# SOD3 – Extracellular superoxide dismutase [Cu-Zn] in Homo sapiens [P08294] (entries 1 to 186 of 373)

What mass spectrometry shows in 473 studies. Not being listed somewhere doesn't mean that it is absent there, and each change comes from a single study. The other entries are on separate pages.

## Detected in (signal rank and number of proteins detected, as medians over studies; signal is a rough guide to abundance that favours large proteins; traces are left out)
thoracic aorta | no. 48 of 6800 (1 study)
inner limiting membrane | no. 38 of 670 (1 study)
carotid artery | no. 57 of 1200 (2 studies, 51 to 63)
seminal plasma | no. 46 of 780 (1 study)
semen | no. 69 of 1300 (2 studies, 54 to 84)
femoral artery | no. 120 of 3600 (1 study)
NP/inner annulus fibrosus | no. 66 of 990 (1 study)
infrarenal aorta | no. 100 of 2300 (1 study)
outer annulus fibrosus | no. 88 of 1500 (1 study)
inner annulus fibrosus | no. 79 of 970 (1 study)
nucleus pulposus | no. 56 of 450 (2 studies, 34 to 77)
trigeminal ganglion | no. 130 of 2300 (1 study)
skin | no. 130 of 2400 (12 studies, middle half 100 to 200)
articular cartilage | no. 71 of 630 (3 studies, 52 to 110)
subcutaneous adipose tissue | no. 170 of 3100 (4 studies, 120 to 290)
amniotic fluid | no. 130 of 1700 (2 studies, 120 to 140)
intervertebral disc | no. 88 of 750 (2 studies, 72 to 100)
epiretinal membrane | no. 110 of 1200 (1 study)
carotid atherosclerotic plaque | no. 180 of 3000 (2 studies, 69 to 300)
articular cartilage middle zone | no. 39 of 110 (1 study)
articular cartilage superficial zone | no. 43 of 120 (1 study)
cerebrospinal fluid | no. 110 of 680 (34 studies, middle half 84 to 120)
palmar fascia | no. 54 of 160 (1 study)
anus | no. 220 of 2600 (1 study)
cartilage | no. 110 of 620 (1 study)
urinary bladder | no. 290 of 4600 (1 study)
gastric tumor stroma | no. 170 of 1500 (1 study)
tooth dentine | no. 47 of 120 (1 study)
dermal interstitial fluid | no. 160 of 1300 (1 study)
kidney perfusate | no. 80 of 310 (1 study)
temporal artery | no. 300 of 4200 (1 study)
visceral adipose tissue | no. 220 of 2300 (3 studies, 190 to 260)
uterosacral ligament | no. 140 of 870 (1 study)
dentin | no. 51 of 120 (1 study)
mitral valve | no. 260 of 3000 (1 study)
aqueous humor | no. 130 of 740 (6 studies, 100 to 260)
skull bone marrow | no. 320 of 4300 (1 study)
synovial membrane | no. 420 of 7000 (1 study)
melanoma tumor | no. 270 of 2700 (1 study)
skull | no. 330 of 4200 (2 studies, 64 to 600)
colon submucosa/wall | no. 290 of 3000 (1 study)
left atrium | no. 390 of 5300 (1 study)
urine | no. 160 of 900 (13 studies, middle half 100 to 190)
dermis | no. 240 of 1800 (2 studies, 140 to 330)
muscle-tendon tissue | no. 310 of 3000 (1 study)
aortic valve | no. 350 of 3800 (1 study)
occipital artery | no. 370 of 4200 (1 study)
skin dermal-epidermal junction | no. 180 of 920 (1 study)
outer foreskin | no. 150 of 600 (1 study)
thyroid | no. 280 of 1900 (3 studies, 140 to 330)
articular chondrocytes | no. 530 of 7200 (1 study)
coronary artery | no. 190 of 880 (1 study)
articular cartilage deep zone | no. 66 of 99 (1 study)
appendix | no. 300 of 2000 (1 study)
sural nerve | no. 200 of 920 (1 study)
prostate | no. 340 of 2500 (5 studies, 180 to 1000)
drain fluid | no. 270 of 1500 (1 study)
interventricular septum | no. 520 of 5400 (1 study)
peripheral nerve | no. 160 of 450 (1 study)
thyroid gland | no. 470 of 4000 (3 studies, 140 to 690)
surgical drain fluid | no. 320 of 1700 (1 study)
seminal vesicle | no. 330 of 1800 (1 study)
exocrine pancreas | no. 650 of 6700 (1 study)
vitreous humor | no. 190 of 600 (4 studies, 90 to 400)
type 1 skeletal muscle fibers | no. 350 of 1900 (1 study)
lymph | no. 130 of 250 (1 study)
meninges | no. 450 of 2800 (2 studies, 92 to 810)
mammary gland | no. 270 of 950 (1 study)
sweat | no. 260 of 920 (2 studies, 260 to 270)
left ventricle myocardium | no. 460 of 2700 (3 studies, 310 to 1200)
pancreatic islets | no. 740 of 6900 (1 study)
inner foreskin | no. 220 of 580 (1 study)
breast | no. 440 of 2300 (6 studies, 97 to 1700)
lymph node perfusate | no. 360 of 1500 (1 study)
medulla-derived Silk-Ovarioids | no. 230 of 580 (1 study)
ovary | no. 460 of 2300 (1 study)
colon | no. 650 of 4400 (7 studies, 430 to 1600)
intestine | no. 480 of 2400 (2 studies, 480 to 490)
right atrial appendage | no. 630 of 3900 (1 study)
jejunal mucosa | no. 840 of 6400 (1 study)
left atrial appendage | no. 490 of 2200 (1 study)
melanoma | no. 820 of 6100 (2 studies, 190 to 1500)
lung | no. 590 of 3100 (9 studies, middle half 410 to 710)
mature scar | no. 400 of 1400 (1 study)
intracranial artery | no. 220 of 420 (1 study)
tonsil | no. 510 of 2200 (1 study)
peritoneum | no. 200 of 320 (1 study)
gastric tumor tissue immune cells | no. 460 of 1600 (1 study)
myocardium | no. 620 of 2800 (1 study)
cortex-derived Silk-Ovarioids | no. 280 of 580 (1 study)
rectal cancer | no. 750 of 4000 (1 study)
pancreas | no. 720 of 3600 (6 studies, 270 to 1300)
motor cortex | no. 670 of 3000 (1 study)
bile | no. 550 of 2000 (2 studies, 470 to 630)
olfactory mucosa | no. 720 of 3300 (1 study)
synovial fluid | no. 280 of 490 (1 study)
breast tumor | no. 700 of 2900 (5 studies, 320 to 1400)
blood serum | no. 290 of 510 (2 studies, 270 to 310)
follicular fluid | no. 410 of 980 (1 study)
blood plasma | no. 330 of 580 (12 studies, middle half 310 to 350)
pancreatic tumor stroma | no. 600 of 1900 (1 study)
liver metastasis | no. 1200 of 7000 (1 study)
arterial media | no. 370 of 670 (1 study)
bronchoalveolar lavage fluid | no. 620 of 1900 (4 studies, 400 to 2000)
cardiac organoids | no. 1000 of 5000 (2 studies, 93 to 1900)
colorectal adenoma | no. 1000 of 5200 (2 studies, 670 to 1400)
right atrium | no. 1000 of 5200 (2 studies, 820 to 1300)
thrombus | no. 700 of 2300 (1 study)
pancreatic tumor | no. 1000 of 5100 (4 studies, 940 to 2000)
foreskin fibroblasts | no. 820 of 3000 (1 study)
sputum | no. 560 of 1400 (2 studies, 470 to 660)
tear fluid | no. 800 of 2700 (4 studies, 450 to 1100)
diffuse intrinsic pontine glioma cells | no. 960 of 3800 (1 study)
bile duct | no. 840 of 2800 (2 studies, 150 to 1500)
placenta | no. 720 of 2000 (2 studies, 460 to 970)
heart | no. 950 of 3500 (4 studies, 490 to 1700)
blood | no. 440 of 710 (1 study)
intervertebral disc (Homo sapiens with Mycobacterium tuberculosis) | no. 620 of 1400 (1 study)
right ventricle myocardium | no. 850 of 2600 (1 study)
colon mucosa | no. 1000 of 3700 (4 studies, 780 to 1100)
exocrine pancreas parenchyma | no. 850 of 2500 (1 study)
paraganglioma | no. 1000 of 3500 (1 study)
pancreatic stroma | no. 790 of 2000 (1 study)
left ventricle | no. 1300 of 5000 (5 studies, 600 to 1500)
sonicate fluid | no. 780 of 1900 (2 studies, 470 to 1100)
uterine fluid | no. 900 of 2400 (1 study)
sperm | no. 1300 of 5000 (5 studies, 250 to 3200)
saliva | no. 530 of 790 (3 studies, 390 to 580)
IGROV1 cells | no. 1400 of 5200 (1 study)
kidney cortex | no. 1300 of 4600 (2 studies, 1200 to 1400)
cartilage chondrocytes | no. 1100 of 3100 (1 study)
skeletal muscle | no. 970 of 2600 (12 studies, middle half 770 to 1300)
adrenal gland | no. 1500 of 6300 (3 studies, 1500 to 2600)
lung alveoli | no. 790 of 1700 (1 study)
fibroblastic foci | no. 870 of 2000 (2 studies, 590 to 1100)
tubulointerstitium | no. 710 of 1300 (1 study)
kidney | no. 1100 of 3000 (9 studies, middle half 690 to 1300)
meningioma | no. 930 of 2100 (1 study)
kidney tubules | no. 1400 of 5000 (1 study)
breast lobules | no. 610 of 900 (1 study)
dermal fibroblasts | no. 1700 of 6400 (3 studies, 1300 to 2100)
pancreatic neuroendocrine neoplasm | no. 1700 of 7000 (1 study)
lung airway cells | no. 810 of 1500 (1 study)
nasal secretions | no. 800 of 1400 (1 study)
heart left ventricle | no. 1600 of 5500 (3 studies, 830 to 1700)
vertebra | no. 1700 of 5700 (1 study)
pelvis | no. 1700 of 5400 (1 study)
oral squamous cell carcinoma | no. 1600 of 4600 (1 study)
colorectal tumor | no. 1500 of 4000 (5 studies, 1100 to 3700)
soleus muscle | no. 1400 of 3600 (1 study)
perirhinal cortex | no. 1700 of 4900 (1 study)
colon organoids | no. 2100 of 7500 (1 study)
Caki-2 cells | no. 1400 of 3300 (1 study)
iris | no. 1300 of 2800 (1 study)
nasal mucosa | no. 1300 of 2400 (2 studies, 310 to 2200)
cerebral cortex | no. 2000 of 5500 (3 studies, 1300 to 2400)
type 2 skeletal muscle fibers | no. 1200 of 1900 (1 study)
ocular surface | no. 1100 of 1600 (1 study)
cultured adipocytes | no. 2100 of 6000 (1 study)
glioma stem cells | no. 2300 of 7000 (3 studies, 2100 to 5400)
A375 cells | no. 2000 of 5400 (4 studies, 1000 to 2600)
ovarian tumor | no. 2400 of 7700 (2 studies, 2000 to 2900)
colon goblet cells | no. 2300 of 6800 (1 study)
tumor | no. 2300 of 6200 (1 study)
prostate cancer organoids | no. 2400 of 7100 (1 study)
epithelium overlying fibroblastic foci | no. 1400 of 2500 (1 study)
entorhinal cortex | no. 2000 of 4800 (1 study)
esophagus | no. 2000 of 4600 (4 studies, 920 to 3700)
frontal cortex | no. 2200 of 5500 (2 studies, 1400 to 3100)
skeletal muscle fibers | no. 1500 of 2300 (2 studies, 1300 to 1600)
hepatic stellate cells | no. 2500 of 6400 (1 study)
hippocampus | no. 2200 of 4700 (2 studies, 1700 to 2600)
glioblastoma stem cells | no. 1700 of 2900 (2 studies, 1400 to 2100)
CA1 region of hippocampus | no. 2400 of 5300 (1 study)
cerebral organoids | no. 2600 of 6100 (3 studies, 450 to 3800)
medulloblastoma | no. 3000 of 8200 (1 study)
anterior lens capsule | no. 2500 of 5500 (1 study)
medulloblastoma tumor | no. 3100 of 8300 (1 study)
white matter | no. 2500 of 5200 (2 studies, 1900 to 3200)
lung tumor | no. 2600 of 5700 (4 studies, 1400 to 3800)
PC-3 cells | no. 3000 of 7200 (2 studies, 2500 to 3500)
olfactory bulb | no. 1900 of 2700 (1 study)
coronary artery smooth muscle cells | no. 2200 of 3800 (1 study)
MD55A3 cells | no. 3100 of 7700 (1 study)
choroid plexus organoids | no. 2800 of 6300 (1 study)
metastatic pancreatic ductal adenocarcinoma tumor | no. 3100 of 7000 (1 study)